## Threonine synthase-like 2 (Thnsl2), Rattus norvegicus

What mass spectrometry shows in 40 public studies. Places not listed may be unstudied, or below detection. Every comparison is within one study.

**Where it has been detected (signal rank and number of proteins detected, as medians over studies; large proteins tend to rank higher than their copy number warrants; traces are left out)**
• kidney — rank 410 of 4000 (6 studies, 300 to 640)
• urine — rank 390 of 1900 (1 study)
• kidney tubules — rank 1000 of 5900 (1 study)
• neurointermediate lobe of pituitary — rank 1100 of 7400 (2 studies, 840 to 1400)
• right atrium — rank 1600 of 5700 (1 study)
• prostate — rank 1300 of 3900 (1 study)
• liver — rank 1200 of 3300 (12 studies, middle half 1000 to 1500)
• left atrium — rank 1600 of 5600 (1 study)
• spinal cord — rank 1700 of 5500 (4 studies, 850 to 2700)
• right ventricle — rank 1800 of 5300 (1 study)
• glomerulus — rank 2000 of 6200 (1 study)
• testis — rank 1400 of 2900 (3 studies, 1100 to 1800)
• left ventricle — rank 2000 of 5400 (1 study)
• PC12 cells — rank 1900 of 3900 (1 study)
• lung — rank 2600 of 7600 (2 studies, 2100 to 3100)
• heart — rank 2200 of 4500 (6 studies, 830 to 2700)
• submandibular gland — rank 2300 of 4700 (1 study)
• skeletal muscle — rank 2100 of 3400 (1 study)
• heart left ventricle — rank 2300 of 3900 (1 study)
• trigeminal ganglion — rank 2600 of 4800 (1 study)
• brain — rank 2800 of 5500 (2 studies, 1800 to 3800)
• spermatocytes — rank 2600 of 4300 (1 study)
• Sertoli cells — rank 2600 of 4400 (1 study)
• lateral septum — rank 2500 of 3800 (1 study)
• medial amygdala — rank 2900 of 4500 (1 study)
• spermatids — rank 2800 of 4200 (1 study)
• INS-1E cells — rank 4400 of 10000 (1 study)
• hippocampus — rank 4100 of 8500 (2 studies, 3600 to 4600)

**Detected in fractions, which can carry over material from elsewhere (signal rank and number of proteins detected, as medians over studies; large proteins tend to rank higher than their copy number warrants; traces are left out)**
• outer renal cortex, depleted of abundant proteins — rank 230 of 1500 (1 study)
• juxtamedullary renal cortex, depleted of abundant proteins — rank 240 of 1500 (1 study)

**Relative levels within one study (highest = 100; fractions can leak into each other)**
• kidney 100, liver 16, testis 11, skeletal muscle 6, down to brain 3
• kidney 100, testis 12, skeletal muscle 7, lung 5
• fractions of INS-1E cells: cytoplasm 100, whole 35, nucleus 6

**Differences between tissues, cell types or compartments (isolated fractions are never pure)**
• Rattus norvegicus INS-1E cells | cytoplasm vs total lysate | 2.2x higher (n=3)
• Rattus norvegicus INS-1E cells | nucleus vs total lysate | 5.8x lower (n=3)
• Rattus norvegicus | kidney vs lung | 31x higher (n=8, technical repeats)
• Rattus norvegicus | kidney vs liver | 3.4x higher (n=3)
• Rattus norvegicus | tubules vs glomeruli, after ex vivo perifusion | 3.6x higher (n=3)
• Rattus norvegicus | liver vs brain | 4.3x higher (n=8, technical repeats)
• Rattus norvegicus | lung vs kidney | 23x lower (n=4)
• Rattus norvegicus | leg muscle vs kidney | 12x lower (n=4)
• Rattus norvegicus | testis vs kidney | 8.2x lower (n=4)